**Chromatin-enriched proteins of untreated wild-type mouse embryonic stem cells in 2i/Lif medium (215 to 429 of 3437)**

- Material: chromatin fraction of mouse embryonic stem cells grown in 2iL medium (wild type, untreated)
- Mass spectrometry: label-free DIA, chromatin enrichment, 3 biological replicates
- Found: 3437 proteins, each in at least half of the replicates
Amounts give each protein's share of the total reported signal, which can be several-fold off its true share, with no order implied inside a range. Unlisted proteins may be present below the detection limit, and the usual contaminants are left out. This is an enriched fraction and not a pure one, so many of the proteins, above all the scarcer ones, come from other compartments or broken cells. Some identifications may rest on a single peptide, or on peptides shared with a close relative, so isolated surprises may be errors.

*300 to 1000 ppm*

| gene | annotated in |
| --- | --- |
| Aatf | nucleus and nucleolus |
| Abt1 | nucleus and nucleolus |
| Acin1 | nucleus and nucleoplasm |
| Ahctf1 | chromosome and centromere |
| Alpl | cell membrane and extracellular vesicle membrane |
| Alyref | nucleus and cytoplasm |
| Atad2 | nucleus |
| Atp5f1a | mitochondrion and cell membrane |
| Atrx | nucleus and chromosome |
| Bmal1 | nucleus and cytoplasm |
| Bms1 |  |
| Bop1 | nucleus and nucleolus |
| Brd1 | nucleus and chromosome |
| Bysl | cytoplasm and nucleus |
| Cbx3 | nucleus |
| Ccdc86 | nucleus and chromosome |
| Cdc5l | nucleus and cytoplasm |
| Cdca7l | cytoplasm and nucleus |
| Cdca8 | nucleus and nucleolus |
| Cenpv | chromosome and centromere |
| Chd4 | nucleus and cytoplasm |
| Crebrf | nucleus |
| Ddx10 | cytoplasm and nucleus |
| Ddx3x | cell membrane and nucleus |
| Ddx49 | nucleus and nucleolus |
| Ddx51 | nucleus and nucleolus |
| Ddx52 | nucleus and nucleolus |
| Dhx37 |  |
| Dkc1 | nucleus and nucleolus |
| Dppa2 | nucleus |
| Dppa4 | nucleus |
| Eed | nucleus and chromosome |
| Eftud2 | nucleus |
| Eif2s1 | cytoplasm and stress granule |
| Exosc8 | cytoplasm and nucleus |
| Fcf1 | nucleus and nucleolus |
| Fus | nucleus |
| Glyr1 | nucleus and chromosome |
| Gnl3 | nucleus and nucleolus |
| H1-0 | nucleus and chromosome |
| Hdgfl2 | cytoplasm and nucleus |
| Hmgb2 | nucleus and chromosome |
| Hnrnpab | nucleus and cytoplasm |
| Hnrnpr |  |
| Hp1bp3 | nucleus and chromosome |
| Hspa13 | microsome and endoplasmic reticulum |
| Hspa9 | mitochondrion and nucleus |
| Ilf3 | nucleus and nucleolus |
| Imp4 | nucleus and nucleolus |
| Incenp | chromosome and centromere |
| Kdm2b | nucleus and nucleolus |
| Kdm5b | nucleus |
| Khdrbs1 | nucleus and cytoplasm |
| Kif20a | Golgi and cytoplasm |
| Kif22 | nucleus and cytoplasm |
| Kifc1 | nucleus and cytoplasm |
| Larp7 | nucleus and nucleoplasm |
| Lin28a | cytoplasm and rough endoplasmic reticulum |
| Lrrc59 | microsome membrane and endoplasmic reticulum |
| LRWD1 | nucleus and chromosome |
| Mak16 | nucleus and nucleolus |
| Mcm3 | nucleus and chromosome |
| Meaf6 | nucleus and nucleolus |
| Mta2 | nucleus |
| Mtrex | nucleus and nucleoplasm |
| Myh10 | cell projection and lamellipodium |
| Myh9 | cytoplasm and cytoskeleton |
| Myl12b |  |
| Nefl | cell projection and axon |
| Nifk | nucleus and nucleolus |
| Nle1 | nucleus and nucleolus |
| Noc3l | nucleus and nucleolus |
| Nol10 | nucleus and nucleolus |
| Nol11 | nucleus and nucleolus |
| Nop14 | nucleus and nucleolus |
| Nrf1 | nucleus |
| Nup107 | nucleus and nuclear pore complex |
| Nup155 | nucleus and nuclear pore complex |
| Nup160 | nucleus and nuclear pore complex |
| Nup188 | nucleus and nuclear pore complex |
| Nup37 | chromosome and centromere |
| Nup50 | nucleus and nuclear pore complex |
| Nup85 | nucleus and nuclear pore complex |
| Nup88 | nucleus and nuclear pore complex |
| Nup98 | nucleus and nuclear pore complex |
| Nvl | nucleus and nucleolus |
| Nxf1 | nucleus and nucleoplasm |
| Or51aa5 |  |
| Orc1 | nucleus |
| Orc3 | nucleus and chromosome |
| Orc5 | nucleus and chromosome |
| Pak1ip1 | nucleus and nucleolus |
| Pcbp1 | nucleus and cytoplasm |
| Pelp1 | nucleus and nucleolus |
| Phip | nucleus |
| Pnn | nucleus and cell junction |
| Pogz | nucleus and chromosome |
| Polr1c | nucleus and cytoplasm |
| Ppp1ca | cytoplasm and nucleus |
| Ppp1cc | cytoplasm and nucleus |
| Pramel30 |  |
| Prpf19 | nucleus and nucleoplasm |
| Prpf40a | nucleus |
| Ptbp1 | nucleus |
| Pum3 | nucleus and nucleolus |
| Rack1 | cell membrane and cytoplasm |
| Rad21 | nucleus and chromosome |
| Rangap1 | cytoplasm and nucleus |
| Rbm14 | nucleus and nucleolus |
| Rbm19 | nucleus and nucleolus |
| Rbm39 | nucleus |
| Rbm8a | nucleus and cytoplasm |
| Rbmxl2 |  |
| Rbpms2 | cytoplasm and nucleus |
| Rcc2 | nucleus and nucleolus |
| Rexo4 | nucleus and nucleolus |
| Rfc4 | nucleus |
| Rpa1 | nucleus and pml body |
| Rpl23 | cytoplasm |
| Rpl24 | cytoplasm |
| Rpl31 | cytoplasm |
| Rpl35a | cytoplasm |
| Rpl36a | cytoplasm |
| Rpl8 | cytoplasm |
| Rpl9 | cytoplasm |
| Rps10 | cytoplasm and nucleus |
| Rps11 | cytoplasm and nucleus |
| Rps17 | cytoplasm and nucleus |
| Rps19bp1 | nucleus and nucleolus |
| Rps2 | cytoplasm and nucleus |
| Rps4x | cytoplasm and nucleus |
| Rps5 | cytoplasm and nucleus |
| Rrp1 | nucleus and nucleolus |
| Rrp1b | nucleus and nucleolus |
| Rsl24d1 | nucleus and nucleolus |
| Sall4 | cytoplasm and nucleus |
| Seh1l | chromosome and centromere |
| Senp3 | nucleus and nucleolus |
| Septin1 | cytoplasm and cytoskeleton |
| Sf3b2 | nucleus |
| Smarca4 | nucleus |
| Smarcb1 | nucleus |
| Snrnp200 | nucleus |
| Snrnp40 | nucleus |
| Snrnp70 | nucleus and nucleoplasm |
| Snrpe | cytoplasm and cytosol |
| Son | nucleus |
| Spout1 | cytoplasm and cytoskeleton |
| Srrt | nucleus and nucleoplasm |
| Srsf10 | nucleus |
| Stag1 | nucleus and chromosome |
| Swap70 | cytoplasm and cell membrane |
| Tardbp | nucleus and cytoplasm |
| Thoc1 | nucleus and nucleoplasm |
| Thrap3 | nucleus and nucleoplasm |
| Tpr | nucleus and nuclear pore complex |
| Trim24 | nucleus and cytoplasm |
| Urb1 | nucleus and nucleolus |
| Utp14a | nucleus and nucleolus |
| Utp18 | nucleus and nucleolus |
| Wdr12 | nucleus and nucleolus |
| Wdr18 | nucleus and nucleolus |
| Wdr46 | nucleus and nucleolus |
| Wdr5 | nucleus |
| Znf462 | nucleus |

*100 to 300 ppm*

| symbol | annotated in |
| --- | --- |
| Bclaf1 | cytoplasm and nucleus |
| Cbx5 | nucleus and chromosome |
| Champ1 | nucleus and chromosome |
| Ehmt2 | nucleus and chromosome |
| Exosc10 | cytoplasm and nucleus |
| Exosc2 | cytoplasm and nucleus |
| Exosc9 | cytoplasm and nucleus |
| Fubp3 |  |
| H1f10 |  |
| Hspa5 | endoplasmic reticulum and melanosome |
| Imp3 | nucleus and nucleolus |
| Kdm2a | nucleus and nucleoplasm |
| Lbr | nucleus and cytoplasm |
| Lig3 | nucleus |
| Lima1 | cytoplasm and cell junction |
| Mcm2 | nucleus and chromosome |
| Mcm5 | nucleus and chromosome |
| Mcm7 | nucleus and chromosome |
| Msh6 | nucleus and chromosome |
| Myl6 |  |
| Nanog | nucleus |
| Nopchap1 | nucleus |
| Nup153 | nucleus and nuclear pore complex |
| Pabpc1 | cytoplasm and stress granule |
| Plec | cytoplasm and cytoskeleton |
| Polr2a | nucleus and cytoplasm |
| Polr2b | nucleus |
| Ppan | nucleus and nucleolus |
| Ppib | endoplasmic reticulum and melanosome |
| Rpf1 | nucleus and nucleolus |
| Rpl10a | cytoplasm |
| Rpl19 | cytoplasm |
| Rplp0 | nucleus and cytoplasm |
| Rps19 | cytoplasm and nucleus |
| Rps23 | cytoplasm and cytosol |
| Rrp8 | nucleus and nucleolus |
| Safb2 | cytoplasm and nucleus |
| Sin3a | nucleus and nucleolus |
| Smu1 | cytoplasm and nucleus |
| Spin1 | nucleus and cytoplasm |
| Sptbn1 | cytoplasm and cytoskeleton |
| Ssb | nucleus |
| Tcof1 | nucleus and nucleolus |
| Tfcp2l1 | nucleus |
| Tpm1 | cytoplasm and cytoskeleton |
| Tpx2 | nucleus and cytoplasm |
| Urb2 |  |
| Xrcc5 | nucleus and nucleolus |
| Zmym4 |  |
| Znf512 | nucleus |